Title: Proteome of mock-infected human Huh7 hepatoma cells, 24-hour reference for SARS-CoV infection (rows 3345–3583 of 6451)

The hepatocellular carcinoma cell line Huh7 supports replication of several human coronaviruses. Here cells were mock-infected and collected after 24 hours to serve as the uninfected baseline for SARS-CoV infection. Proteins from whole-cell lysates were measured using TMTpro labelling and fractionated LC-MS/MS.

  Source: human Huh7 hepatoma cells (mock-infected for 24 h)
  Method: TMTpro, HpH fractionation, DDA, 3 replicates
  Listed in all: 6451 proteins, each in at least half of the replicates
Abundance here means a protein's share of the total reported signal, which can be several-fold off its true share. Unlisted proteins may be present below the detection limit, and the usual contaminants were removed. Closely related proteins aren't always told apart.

3345. PDK1 [Pyruvate dehydrogenase (acetyl-transferring)] kinase isozyme 1, mitochondrial — 42 ppm
3346. DHX33 ATP-dependent RNA helicase DHX33 — 42 ppm
3347. TYW1 S-adenosyl-L-methionine-dependent tRNA 4-demethylwyosine synthase TYW1 — 42 ppm
3348. TTC17 Tetratricopeptide repeat protein 17 — 42 ppm
3349. GSTA2 Glutathione S-transferase A2 — 42 ppm
3350. UBQLN2 Ubiquilin-2 — 42 ppm
3351. TOE1 Target of EGR1 protein 1 — 42 ppm
3352. B4GAT1 Beta-1,4-glucuronyltransferase 1 — 42 ppm
3353. ARL8A ADP-ribosylation factor-like protein 8A — 42 ppm
3354. SPIN1 Spindlin-1 — 42 ppm
3355. NME6 Nucleoside diphosphate kinase 6 — 42 ppm
3356. HMGN3 High mobility group nucleosome-binding domain-containing protein 3 — 42 ppm
3357. KIF5A Kinesin heavy chain isoform 5A — 42 ppm
3358. ZNF687 Zinc finger protein 687 — 42 ppm
3359. MORF4L2 Mortality factor 4-like protein 2 — 42 ppm
3360. PPOX Protoporphyrinogen oxidase — 42 ppm
3361. ACTR10 Actin-related protein 10 — 42 ppm
3362. B4GALT7 Beta-1,4-galactosyltransferase 7 — 42 ppm
3363. LANCL2 LanC-like protein 2 — 42 ppm
3364. PM20D2 Xaa-Arg dipeptidase — 42 ppm
3365. ATM Serine-protein kinase ATM — 42 ppm
3366. METTL17 Ribosome assembly protein METTL17, mitochondrial — 42 ppm
3367. RUFY1 RUN and FYVE domain-containing protein 1 — 42 ppm
3368. SMN1 Survival motor neuron protein — 42 ppm
3369. EXOSC1 Exosome complex component CSL4 — 42 ppm
3370. RAP1A Ras-related protein Rap-1A — 42 ppm
3371. PEX3 Peroxisomal biogenesis factor 3 — 42 ppm
3372. GM2A Ganglioside GM2 activator — 42 ppm
3373. AKAP8L A-kinase anchor protein 8-like — 42 ppm
3374. METTL13 eEF1A lysine and N-terminal methyltransferase — 42 ppm
3375. PPM1H Protein phosphatase 1H — 42 ppm
3376. ABI1 Abl interactor 1 — 42 ppm
3377. CDS2 Phosphatidate cytidylyltransferase 2 — 42 ppm
3378. DAB2 Disabled homolog 2 — 41 ppm
3379. GET4 Golgi to ER traffic protein 4 homolog — 41 ppm
3380. VTI1B Vesicle transport through interaction with t-SNAREs homolog 1B — 41 ppm
3381. GDI1 Rab GDP dissociation inhibitor alpha — 41 ppm
3382. RPAP1 RNA polymerase II-associated protein 1 — 41 ppm
3383. WASH2P WAS protein family homolog 2 — 41 ppm
3384. DHRS7B Dehydrogenase/reductase SDR family member 7B — 41 ppm
3385. MLYCD Malonyl-CoA decarboxylase, mitochondrial — 41 ppm
3386. CD2BP2 CD2 antigen cytoplasmic tail-binding protein 2 — 41 ppm
3387. NCBP3 Nuclear cap-binding protein subunit 3 — 41 ppm
3388. HERC2 E3 ubiquitin-protein ligase HERC2 — 41 ppm
3389. CAMK1 Calcium/calmodulin-dependent protein kinase type 1 — 41 ppm
3390. POLD2 DNA polymerase delta subunit 2 — 41 ppm
3391. TMBIM6 Bax inhibitor 1 — 41 ppm
3392. RBM33 RNA-binding protein 33 — 41 ppm
3393. POLR1F DNA-directed RNA polymerase I subunit RPA43 — 41 ppm
3394. OCRL Inositol polyphosphate 5-phosphatase OCRL — 41 ppm
3395. COQ8A Atypical kinase COQ8A, mitochondrial — 41 ppm
3396. CCDC93 Coiled-coil domain-containing protein 93 — 41 ppm
3397. C2 Complement C2 — 41 ppm
3398. MEPCE 7SK snRNA methylphosphate capping enzyme — 41 ppm
3399. RAB24 Ras-related protein Rab-24 — 41 ppm
3400. TAF5 Transcription initiation factor TFIID subunit 5 — 41 ppm
3401. ZPR1 Zinc finger protein ZPR1 — 41 ppm
3402. VRK2 Serine/threonine-protein kinase VRK2 — 41 ppm
3403. LAS1L Ribosomal biogenesis protein LAS1L — 41 ppm
3404. FAM169A Soluble lamin-associated protein of 75 kDa — 41 ppm
3405. TBC1D13 TBC1 domain family member 13 — 41 ppm
3406. PDPK1 3-phosphoinositide-dependent protein kinase 1 — 41 ppm
3407. PARL Presenilin-associated rhomboid-like protein, mitochondrial — 41 ppm
3408. F8A1 40-kDa huntingtin-associated protein — 41 ppm
3409. TTC27 Tetratricopeptide repeat protein 27 — 41 ppm
3410. M6PR Cation-dependent mannose-6-phosphate receptor — 41 ppm
3411. GSTCD Glutathione S-transferase C-terminal domain-containing protein — 41 ppm
3412. ISCA1 Iron-sulfur cluster assembly 1 homolog, mitochondrial — 41 ppm
3413. CERS6 Ceramide synthase 6 — 40 ppm
3414. YEATS2 YEATS domain-containing protein 2 — 40 ppm
3415. GBA2 Non-lysosomal glucosylceramidase — 40 ppm
3416. SELENOF Selenoprotein F — 40 ppm
3417. ARMC1 Armadillo repeat-containing protein 1 — 40 ppm
3418. SPINT1 Kunitz-type protease inhibitor 1 — 40 ppm
3419. FAM98A Protein FAM98A — 40 ppm
3420. MRPL50 Large ribosomal subunit protein mL50 — 40 ppm
3421. ATP11A Phospholipid-transporting ATPase IH — 40 ppm
3422. SORT1 Sortilin — 40 ppm
3423. ADGRL2 Adhesion G protein-coupled receptor L2 — 40 ppm
3424. GFPT2 Glutamine--fructose-6-phosphate aminotransferase [isomerizing] 2 — 40 ppm
3425. SLC25A40 Mitochondrial glutathione transporter SLC25A40 — 40 ppm
3426. GOLGA7 Golgin subfamily A member 7 — 40 ppm
3427. RMND1 Required for meiotic nuclear division protein 1 homolog — 40 ppm
3428. NDUFAF3 NADH dehydrogenase [ubiquinone] 1 alpha subcomplex assembly factor 3 — 40 ppm
3429. DUSP12 Dual specificity protein phosphatase 12 — 40 ppm
3430. HMGCR 3-hydroxy-3-methylglutaryl-coenzyme A reductase — 40 ppm
3431. OSGEP tRNA N6-adenosine threonylcarbamoyltransferase — 40 ppm
3432. YAP1 Transcriptional coactivator YAP1 — 40 ppm
3433. C11orf98 Uncharacterized protein C11orf98 — 40 ppm
3434. MIDEAS Mitotic deacetylase-associated SANT domain protein — 40 ppm
3435. POLE3 DNA polymerase epsilon subunit 3 — 40 ppm
3436. NSRP1 Nuclear speckle splicing regulatory protein 1 — 40 ppm
3437. MED17 Mediator of RNA polymerase II transcription subunit 17 — 40 ppm
3438. PSMF1 Proteasome inhibitor PI31 subunit — 40 ppm
3439. MRPL43 Large ribosomal subunit protein mL43 — 40 ppm
3440. PFKFB4 6-phosphofructo-2-kinase/fructose-2,6-bisphosphatase 4 — 40 ppm
3441. WBP2 WW domain-binding protein 2 — 40 ppm
3442. VPS72 Vacuolar protein sorting-associated protein 72 homolog — 40 ppm
3443. GLRX5 Glutaredoxin-related protein 5, mitochondrial — 40 ppm
3444. TRIOBP TRIO and F-actin-binding protein — 40 ppm
3445. SIGMAR1 Sigma non-opioid intracellular receptor 1 — 40 ppm
3446. MTFP1 Mitochondrial fission process protein 1 — 40 ppm
3447. PUS10 tRNA pseudouridine synthase Pus10 — 40 ppm
3448. FKBP1A Peptidyl-prolyl cis-trans isomerase FKBP1A — 39 ppm
3449. PWP1 Periodic tryptophan protein 1 homolog — 39 ppm
3450. LDLR Low-density lipoprotein receptor — 39 ppm
3451. BOLA3 BolA-like protein 3 — 39 ppm
3452. GLUD2 Glutamate dehydrogenase 2, mitochondrial — 39 ppm
3453. CCDC22 Coiled-coil domain-containing protein 22 — 39 ppm
3454. GMFB Glia maturation factor beta — 39 ppm
3455. PKP4 Plakophilin-4 — 39 ppm
3456. HOOK3 Protein Hook homolog 3 — 39 ppm
3457. RRAS2 Ras-related protein R-Ras2 — 39 ppm
3458. TXNDC9 Thioredoxin domain-containing protein 9 — 39 ppm
3459. SLBP Histone RNA hairpin-binding protein — 39 ppm
3460. GPAT3 Glycerol-3-phosphate acyltransferase 3 — 39 ppm
3461. NSUN4 5-cytosine rRNA methyltransferase NSUN4 — 39 ppm
3462. NCAPG2 Condensin-2 complex subunit G2 — 39 ppm
3463. PSME3IP1 PSME3-interacting protein — 39 ppm
3464. NOP53 Ribosome biogenesis protein NOP53 — 39 ppm
3465. BRD2 Bromodomain-containing protein 2 — 39 ppm
3466. SYNE3 Nesprin-3 — 39 ppm
3467. MEN1 Menin — 39 ppm
3468. ETHE1 Persulfide dioxygenase ETHE1, mitochondrial — 39 ppm
3469. CD59 CD59 glycoprotein — 39 ppm
3470. BCAP29 B-cell receptor-associated protein 29 — 39 ppm
3471. TMED1 Transmembrane emp24 domain-containing protein 1 — 39 ppm
3472. WDR81 WD repeat-containing protein 81 — 39 ppm
3473. FXR2 RNA-binding protein FXR2 — 39 ppm
3474. BRI3BP BRI3-binding protein — 39 ppm
3475. REPS1 RalBP1-associated Eps domain-containing protein 1 — 39 ppm
3476. LIPC Hepatic triacylglycerol lipase — 39 ppm
3477. TFCP2 Alpha-globin transcription factor CP2 — 39 ppm
3478. H2AX Histone H2AX — 39 ppm
3479. RHOT2 Mitochondrial Rho GTPase 2 — 39 ppm
3480. SHFL Shiftless antiviral inhibitor of ribosomal frameshifting protein — 39 ppm
3481. NDUFB11 NADH dehydrogenase [ubiquinone] 1 beta subcomplex subunit 11, mitochondrial — 39 ppm
3482. SH2D4A SH2 domain-containing protein 4A — 39 ppm
3483. MED20 Mediator of RNA polymerase II transcription subunit 20 — 39 ppm
3484. DCTPP1 dCTP pyrophosphatase 1 — 39 ppm
3485. ARL5B ADP-ribosylation factor-like protein 5B — 39 ppm
3486. CIT Citron Rho-interacting kinase — 38 ppm
3487. RAB27A Ras-related protein Rab-27A — 38 ppm
3488. CREB1 Cyclic AMP-responsive element-binding protein 1 — 38 ppm
3489. YIPF3 Protein YIPF3 — 38 ppm
3490. POLR2G DNA-directed RNA polymerase II subunit RPB7 — 38 ppm
3491. DAGLB Diacylglycerol lipase-beta — 38 ppm
3492. GABARAP Gamma-aminobutyric acid receptor-associated protein — 38 ppm
3493. COQ6 Ubiquinone biosynthesis monooxygenase COQ6, mitochondrial — 38 ppm
3494. PHF14 PHD finger protein 14 — 38 ppm
3495. SLC22A9 Organic anion transporter 7 — 38 ppm
3496. GJA1 Gap junction alpha-1 protein — 38 ppm
3497. ETNK1 Ethanolamine kinase 1 — 38 ppm
3498. RAB3A Ras-related protein Rab-3A — 38 ppm
3499. DCK Deoxycytidine kinase — 38 ppm
3500. ERI1 3'-5' exoribonuclease 1 — 38 ppm
3501. TMEM135 Transmembrane protein 135 — 38 ppm
3502. CHCHD6 MICOS complex subunit MIC25 — 38 ppm
3503. ARFIP2 Arfaptin-2 — 38 ppm
3504. MBNL1 Muscleblind-like protein 1 — 38 ppm
3505. RAB34 Ras-related protein Rab-34 — 38 ppm
3506. ABHD3 Phospholipase ABHD3 — 38 ppm
3507. PRKCI Protein kinase C iota type — 38 ppm
3508. CDC42EP4 Cdc42 effector protein 4 — 38 ppm
3509. GRN Progranulin — 38 ppm
3510. TSPAN6 Tetraspanin-6 — 38 ppm
3511. SERPINF1 Pigment epithelium-derived factor — 38 ppm
3512. CLCN7 H(+)/Cl(-) exchange transporter 7 — 38 ppm
3513. TMEM192 Transmembrane protein 192 — 38 ppm
3514. CFH Complement factor H — 38 ppm
3515. INPP1 Inositol polyphosphate 1-phosphatase — 38 ppm
3516. USP36 Ubiquitin carboxyl-terminal hydrolase 36 — 38 ppm
3517. AIDA Axin interactor, dorsalization-associated protein — 38 ppm
3518. SNF8 Vacuolar-sorting protein SNF8 — 38 ppm
3519. SLC25A4 ADP/ATP translocase 1 — 38 ppm
3520. STX8 Syntaxin-8 — 38 ppm
3521. MRS2 Magnesium transporter MRS2 homolog, mitochondrial — 38 ppm
3522. ARMC8 Armadillo repeat-containing protein 8 — 37 ppm
3523. IBA57 Iron-sulfur cluster assembly factor IBA57, mitochondrial — 37 ppm
3524. CAPN5 Calpain-5 — 37 ppm
3525. BTRC F-box/WD repeat-containing protein 1A — 37 ppm
3526. GALK2 N-acetylgalactosamine kinase — 37 ppm
3527. ARHGEF10L Rho guanine nucleotide exchange factor 10-like protein — 37 ppm
3528. CDK7 Cyclin-dependent kinase 7 — 37 ppm
3529. TMEM177 Transmembrane protein 177 — 37 ppm
3530. RTCA RNA 3'-terminal phosphate cyclase — 37 ppm
3531. PRKACA cAMP-dependent protein kinase catalytic subunit alpha — 37 ppm
3532. FLVCR1 Choline/ethanolamine transporter FLVCR1 — 37 ppm
3533. BNIP3 BCL2/adenovirus E1B 19 kDa protein-interacting protein 3 — 37 ppm
3534. ABCD1 ATP-binding cassette sub-family D member 1 — 37 ppm
3535. NCBP2 Nuclear cap-binding protein subunit 2 — 37 ppm
3536. RPRD1A Regulation of nuclear pre-mRNA domain-containing protein 1A — 37 ppm
3537. UFSP2 Ufm1-specific protease 2 — 37 ppm
3538. TMED3 Transmembrane emp24 domain-containing protein 3 — 37 ppm
3539. SOX9 Transcription factor SOX-9 — 37 ppm
3540. PML Protein PML — 37 ppm
3541. CFDP1 Craniofacial development protein 1 — 37 ppm
3542. GPR89A Golgi pH regulator A — 37 ppm
3543. MRPL18 Large ribosomal subunit protein uL18m — 37 ppm
3544. PINX1 PIN2/TERF1-interacting telomerase inhibitor 1 — 37 ppm
3545. GTF2H4 General transcription factor IIH subunit 4 — 37 ppm
3546. RIPOR1 Rho family-interacting cell polarization regulator 1 — 37 ppm
3547. MTR Methionine synthase — 37 ppm
3548. B4GALT4 Beta-1,4-galactosyltransferase 4 — 37 ppm
3549. KIFC1 Kinesin-like protein KIFC1 — 37 ppm
3550. METTL15 12S rRNA N(4)-cytidine methyltransferase METTL15 — 37 ppm
3551. ATP2B4 Plasma membrane calcium-transporting ATPase 4 — 37 ppm
3552. RPUSD3 Mitochondrial mRNA pseudouridine synthase RPUSD3 — 37 ppm
3553. RELCH RAB11-binding protein RELCH — 37 ppm
3554. DYNLT1 Dynein light chain Tctex-type 1 — 37 ppm
3555. NUDT16 U8 snoRNA-decapping enzyme — 37 ppm
3556. PHKA2 Phosphorylase b kinase regulatory subunit alpha, liver isoform — 37 ppm
3557. SLC27A4 Long-chain fatty acid transport protein 4 — 37 ppm
3558. DDX59 Probable ATP-dependent RNA helicase DDX59 — 37 ppm
3559. LHPP Phospholysine phosphohistidine inorganic pyrophosphate phosphatase — 37 ppm
3560. TBC1D4 TBC1 domain family member 4 — 36 ppm
3561. RAB22A Ras-related protein Rab-22A — 36 ppm
3562. PRSS3 Trypsin-3 — 36 ppm
3563. NCK1 SH2/SH3 adapter protein NCK1 — 36 ppm
3564. MTF2 Metal-response element-binding transcription factor 2 — 36 ppm
3565. TGFBR2 TGF-beta receptor type-2 — 36 ppm
3566. NRM Nurim — 36 ppm
3567. NDUFA11 NADH dehydrogenase [ubiquinone] 1 alpha subcomplex subunit 11 — 36 ppm
3568. RWDD1 RWD domain-containing protein 1 — 36 ppm
3569. PPP4C Serine/threonine-protein phosphatase 4 catalytic subunit — 36 ppm
3570. SBNO1 Protein strawberry notch homolog 1 — 36 ppm
3571. SLC25A46 Mitochondrial outer membrane protein SLC25A46 — 36 ppm
3572. TOR4A Torsin-4A — 36 ppm
3573. UBAP2 Ubiquitin-associated protein 2 — 36 ppm
3574. FRYL Protein furry homolog-like — 36 ppm
3575. INTS10 Integrator complex subunit 10 — 36 ppm
3576. ITPR2 Inositol 1,4,5-trisphosphate-gated calcium channel ITPR2 — 36 ppm
3577. FKBP14 Peptidyl-prolyl cis-trans isomerase FKBP14 — 36 ppm
3578. ARFGEF1 Brefeldin A-inhibited guanine nucleotide-exchange protein 1 — 36 ppm
3579. MKRN2 E3 ubiquitin-protein ligase makorin-2 — 36 ppm
3580. BET1 BET1 homolog — 36 ppm
3581. PARP2 Poly [ADP-ribose] polymerase 2 — 36 ppm
3582. MRPL30 Large ribosomal subunit protein uL30m — 36 ppm
3583. MTPN Myotrophin — 36 ppm